LPC 16:0 (entries 1 to 227 of 455)

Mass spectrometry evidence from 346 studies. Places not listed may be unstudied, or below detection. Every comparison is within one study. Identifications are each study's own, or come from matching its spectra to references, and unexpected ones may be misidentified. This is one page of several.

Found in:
  blood plasma (Homo sapiens) [53 studies]
  blood serum (Homo sapiens) [22 studies]
  liver (Mus musculus) [20 studies]
  blood plasma (Mus musculus) [18 studies]
  blood serum (Mus musculus) [14 studies]
  blood plasma (Rattus norvegicus) [9 studies]
  feces (Homo sapiens) [8 studies]
  heart (Mus musculus) [6 studies]
  brain (Mus musculus) [6 studies]
  cecal contents (Mus musculus) [6 studies]
  liver (Homo sapiens) [4 studies]
  blood (Homo sapiens) [4 studies]
  feces (Mus musculus) [4 studies]
  bone marrow-derived macrophages (Mus musculus) [4 studies]
  retina (Mus musculus) [4 studies]
  lung (Mus musculus) [4 studies]
  cerebral cortex (Mus musculus) [4 studies]
  subcutaneous adipose tissue (Homo sapiens) [3 studies]
  kidney (Mus musculus) [3 studies]
  skeletal muscle (Mus musculus) [3 studies]
  sciatic nerve (Mus musculus) [3 studies]
  hippocampus (Mus musculus) [3 studies]
  blood serum (Rattus norvegicus) [3 studies]
  liver (Rattus norvegicus) [3 studies]
  feces (microbial community with Homo sapiens) [3 studies]
  blood serum (Canis lupus familiaris) [2 studies]
  head (Drosophila melanogaster) [2 studies]
  breast cancer cell lines (Homo sapiens) [2 studies]
  kidney cancer cell lines (Homo sapiens) [2 studies]
  liver cancer cell lines (Homo sapiens) [2 studies]
  prostate cancer cell lines (Homo sapiens) [2 studies]
  stomach cancer cell lines (Homo sapiens) [2 studies]
  thyroid cancer cells (Homo sapiens) [2 studies]
  urinary tract cancer cells (Homo sapiens) [2 studies]
  HEK293 cells (Homo sapiens) [2 studies]
  visceral adipose tissue (Homo sapiens) [2 studies]
  AML cell lines (Homo sapiens) [2 studies]
  urine (Homo sapiens) [2 studies]
  Huh-7 Lok cells (Homo sapiens) [2 studies]
  pluripotent stem cells (Homo sapiens) [2 studies]
  breast milk (Homo sapiens) [2 studies]
  cerebrospinal fluid (Homo sapiens) [2 studies]
  umbilical cord blood plasma (Homo sapiens) [2 studies]
  left ventricle (Homo sapiens) [2 studies]
  HT-1080 cells (Homo sapiens) [2 studies]
  MIA PaCa-2 cells (Homo sapiens) [2 studies]
  iPSC-derived microglia (Homo sapiens) [2 studies]
  Hep3B cells (Homo sapiens) [2 studies]
  ear skin (Mus musculus) [2 studies]
  peritoneal macrophages (Mus musculus) [2 studies]
  cecum (Mus musculus) [2 studies]
  small intestine contents (Mus musculus) [2 studies]
  basal ganglia (Mus musculus) [2 studies]
  cerebellum (Mus musculus) [2 studies]
  hypothalamus (Mus musculus) [2 studies]
  medulla (Mus musculus) [2 studies]
  midbrain (Mus musculus) [2 studies]
  olfactory bulb (Mus musculus) [2 studies]
  pons (Mus musculus) [2 studies]
  thalamus (Mus musculus) [2 studies]
  lung airways (Mus musculus) [2 studies]
  spinal cord (Mus musculus) [2 studies]
  CD8+ T cells (Mus musculus) [2 studies]
  cerebrum (Mus musculus) [2 studies]
  right ventricle (Ovis aries) [2 studies]
  hippocampus (Rattus norvegicus) [2 studies]
  hypothalamus (Rattus norvegicus) [2 studies]
  colon (Rattus norvegicus) [2 studies]
  right ventricle (Rattus norvegicus) [2 studies]
  cultured cells (Trypanosoma brucei brucei) [2 studies]
  eggs (Aedes albopictus) [1 study]
  bulb (Allium sativum) [1 study]
  aerial parts (Arabidopsis thaliana) [1 study]
  shoot (Arabidopsis thaliana) [1 study]
  leaf (Arabidopsis thaliana) [1 study]
  root (Arabidopsis thaliana) [1 study]
  blood plasma (Bos taurus) [1 study]
  uterine flush (Bos taurus) [1 study]
  follicular fluid (Bos taurus) [1 study]
  blood serum (Bos taurus) [1 study]
  skeletal muscle (Bos taurus) [1 study]
  duodenum (Canis lupus familiaris) [1 study]
  ileum (Canis lupus familiaris) [1 study]
  colon (Canis lupus familiaris) [1 study]
  rectum (Canis lupus familiaris) [1 study]
  blood plasma (Canis lupus familiaris) [1 study]
  MDCK cells (Canis lupus familiaris) [1 study]
  1771 cells (Canis lupus familiaris) [1 study]
  17CM98 cells (Canis lupus familiaris) [1 study]
  Abram cells (Canis lupus familiaris) [1 study]
  Angus cells (Canis lupus familiaris) [1 study]
  Bliley cells (Canis lupus familiaris) [1 study]
  C2 cells (Canis lupus familiaris) [1 study]
  CML10C2 cells (Canis lupus familiaris) [1 study]
  CML6M cells (Canis lupus familiaris) [1 study]
  CMT12 cells (Canis lupus familiaris) [1 study]
  CMT27 cells (Canis lupus familiaris) [1 study]
  CTAC cells (Canis lupus familiaris) [1 study]
  Cindy-HSA cells (Canis lupus familiaris) [1 study]
  D17 cells (Canis lupus familiaris) [1 study]
  DH82 cells (Canis lupus familiaris) [1 study]
  Den-HSA cells (Canis lupus familiaris) [1 study]
  Gracie cells (Canis lupus familiaris) [1 study]
  HMPOS cells (Canis lupus familiaris) [1 study]
  Jones cells (Canis lupus familiaris) [1 study]
  Kinsey cells (Canis lupus familiaris) [1 study]
  McKinley cells (Canis lupus familiaris) [1 study]
  Moresco cells (Canis lupus familiaris) [1 study]
  Nike cells (Canis lupus familiaris) [1 study]
  OS24 cells (Canis lupus familiaris) [1 study]
  OSA8 cells (Canis lupus familiaris) [1 study]
  PARKS cells (Canis lupus familiaris) [1 study]
  SB cells (Canis lupus familiaris) [1 study]
  STSA-1 cells (Canis lupus familiaris) [1 study]
  Tyler1 cells (Canis lupus familiaris) [1 study]
  Tyler2 cells (Canis lupus familiaris) [1 study]
  Yamane cells (Canis lupus familiaris) [1 study]
  mother bulb (Corydalis yanhusuo) [1 study]
  son bulb (Corydalis yanhusuo) [1 study]
  root (Cynodon transvaalensis with Belonolaimus longicaudatus) [1 study]
  skeletal muscle (Danio rerio) [1 study]
  larva (Danio rerio) [1 study]
  fruit (Eriobotrya japonica) [1 study]
  fruit (Fragaria x ananassa) [1 study]
  whole body (Haemonchus contortus) [1 study]
  autonomic ganglia cancer cell lines (Homo sapiens) [1 study]
  biliary tract cancer cell lines (Homo sapiens) [1 study]
  bone cancer cell lines (Homo sapiens) [1 study]
  central nervous system cancer cell lines (Homo sapiens) [1 study]
  endometrium cancer cell lines (Homo sapiens) [1 study]
  haematopoietic and lymphoid cancer cell lines (Homo sapiens) [1 study]
  large intestine cancer cell lines (Homo sapiens) [1 study]
  lung cancer cell lines (Homo sapiens) [1 study]
  esophagus cancer cell lines (Homo sapiens) [1 study]
  ovary cancer cell lines (Homo sapiens) [1 study]
  pancreas cancer cell lines (Homo sapiens) [1 study]
  pleura cancer cell lines (Homo sapiens) [1 study]
  salivary gland cancer cell lines (Homo sapiens) [1 study]
  skin cancer cell lines (Homo sapiens) [1 study]
  soft tissue cancer cell lines (Homo sapiens) [1 study]
  upper aerodigestive tract cancer cell lines (Homo sapiens) [1 study]
  MDA-MB-468 cells (Homo sapiens) [1 study]
  SKOV3IP1 cells (Homo sapiens) [1 study]
  scalp (Homo sapiens) [1 study]
  kidney (Homo sapiens) [1 study]
  bronchoalveolar lavage fluid (Homo sapiens) [1 study]
  dried blood spots (Homo sapiens) [1 study]
  Huh7 cells (Homo sapiens) [1 study]
  keratinocytes (Homo sapiens) [1 study]
  melanoma cells (Homo sapiens) [1 study]
  sputum (Homo sapiens) [1 study]
  pancreatic cyst fluid (Homo sapiens) [1 study]
  fibroblasts (Homo sapiens) [1 study]
  BeWo cells (Homo sapiens) [1 study]
  induced neurons (Homo sapiens) [1 study]
  GSC 8-11 cells (Homo sapiens) [1 study]
  skeletal muscle (Homo sapiens) [1 study]
  muscle (Homo sapiens) [1 study]
  B-cell ALL cell lines (Homo sapiens) [1 study]
  B-cell lymphoma cell lines (Homo sapiens) [1 study]
  CML cell lines (Homo sapiens) [1 study]
  Ewing sarcoma cell lines (Homo sapiens) [1 study]
  T-cell ALL cell lines (Homo sapiens) [1 study]
  T-cell lymphoma cell lines (Homo sapiens) [1 study]
  bile duct cancer cell lines (Homo sapiens) [1 study]
  chondrosarcoma cell lines (Homo sapiens) [1 study]
  colorectal cancer cell lines (Homo sapiens) [1 study]
  endometrial cancer cell lines (Homo sapiens) [1 study]
  esophageal cancer cell lines (Homo sapiens) [1 study]
  giant cell tumor cells (Homo sapiens) [1 study]
  glioma cells (Homo sapiens) [1 study]
  other leukemia cell lines (Homo sapiens) [1 study]
  NSCLC cell lines (Homo sapiens) [1 study]
  small cell lung cancer cells (Homo sapiens) [1 study]
  Burkitt lymphoma cell lines (Homo sapiens) [1 study]
  diffuse large B-cell lymphoma cell lines (Homo sapiens) [1 study]
  Hodgkin lymphoma cell lines (Homo sapiens) [1 study]
  medulloblastoma cell lines (Homo sapiens) [1 study]
  melanoma cell lines (Homo sapiens) [1 study]
  mesothelioma cell lines (Homo sapiens) [1 study]
  multiple myeloma cells (Homo sapiens) [1 study]
  neuroblastoma cell lines (Homo sapiens) [1 study]
  osteosarcoma cell lines (Homo sapiens) [1 study]
  ovarian cancer cell lines (Homo sapiens) [1 study]
  pancreatic cancer cell lines (Homo sapiens) [1 study]
  soft tissue sarcoma cells (Homo sapiens) [1 study]
  upper aerodigestive cancer cells (Homo sapiens) [1 study]
  K562 cells (Homo sapiens) [1 study]
  iPSC-derived cardiomyocytes (Homo sapiens) [1 study]
  tongue (Homo sapiens) [1 study]
  dedifferentiated liposarcoma cells (Homo sapiens) [1 study]
  CD4+ T cells (Homo sapiens) [1 study]
  jejunum lumen (Homo sapiens) [1 study]
  melanoma xenograft tumor (Homo sapiens with Mus musculus) [1 study]
  esophagus (Homo sapiens) [1 study]
  prostate (Homo sapiens) [1 study]
  22Rv1 cells (Homo sapiens) [1 study]
  BE(1)N cells (Homo sapiens) [1 study]
  BE(2) cells (Homo sapiens) [1 study]
  CHLA-122 cells (Homo sapiens) [1 study]
  CHLA-136 cells (Homo sapiens) [1 study]
  CHLA-15 cells (Homo sapiens) [1 study]
  CHLA-20 cells (Homo sapiens) [1 study]
  COG-N-144 cells (Homo sapiens) [1 study]
  COG-N-145 cells (Homo sapiens) [1 study]
  induced pluripotent stem cells (Homo sapiens) [1 study]
  definitive endoderm (Homo sapiens) [1 study]
  anterior foregut endoderm (Homo sapiens) [1 study]
  lung progenitor cells (Homo sapiens) [1 study]
  hepatocytes (Homo sapiens) [1 study]
  HCT116 cells (Homo sapiens) [1 study]
  cord blood plasma (Homo sapiens) [1 study]
  HOG cells (Homo sapiens) [1 study]
  bone (Homo sapiens) [1 study]
  brain organoids (Homo sapiens) [1 study]
  adipose stem cells (Homo sapiens) [1 study]
  intestinal lumen (Homo sapiens) [1 study]
  stool (Homo sapiens) [1 study]
  HEK293T cells (Homo sapiens) [1 study]
  superior frontal grey matter (Homo sapiens) [1 study]
  superior frontal white matter (Homo sapiens) [1 study]
  superior parietal grey matter (Homo sapiens) [1 study]
  superior parietal white matter (Homo sapiens) [1 study]
  thyroid (Homo sapiens) [1 study]
  fallopian tube epithelial cells (Homo sapiens) [1 study]
  ovarian cancer cells (Homo sapiens) [1 study]
  A375 cells (Homo sapiens) [1 study]